# Proteins co-purifying with GFP-tagged podocalyxin versus GFP alone in human PC3 prostate cancer cells

Podocalyxin (PODXL) is a heavily glycosylated transmembrane sialomucin that normally marks the apical membrane of epithelia and is linked to metastasis in prostate and other cancers. PC3 prostate cancer cells stably expressing GFP-tagged wild-type PODXL or GFP alone were metabolically labelled with SILAC amino acids. GFP-Trap beads were used to pull down the bait, and the co-precipitated proteins were separated on gels and identified by mass spectrometry. Comparing the two pull-downs picks out proteins that bind PODXL specifically rather than GFP or the beads.

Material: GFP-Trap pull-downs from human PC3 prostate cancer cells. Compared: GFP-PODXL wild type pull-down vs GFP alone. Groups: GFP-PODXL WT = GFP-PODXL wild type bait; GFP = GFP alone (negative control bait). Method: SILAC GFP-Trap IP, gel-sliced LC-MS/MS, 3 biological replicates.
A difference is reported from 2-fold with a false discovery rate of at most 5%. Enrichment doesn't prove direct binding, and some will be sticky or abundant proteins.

Of 1587 proteins compared, 4 were enriched.

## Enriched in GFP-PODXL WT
gene	name	factor	consistent_replicates
PODXL	Podocalyxin	190x	3/3
NHERF2	Na(+)/H(+) exchange regulatory cofactor NHE-RF2	79x	3/3
NHERF1	Na(+)/H(+) exchange regulatory cofactor NHE-RF1	17x	2/2
EZR	Ezrin	5x	3/3

Besides PODXL itself, the enriched proteins include NHERF2, NHERF1 and ezrin, the scaffold that links PODXL's cytoplasmic tail to the actin cortex. NHERF1 and NHERF2 bind through PDZ domains to the PDZ-binding motif at the C-terminus of PODXL, and ezrin binds both the NHERFs and the membrane-proximal part of the tail.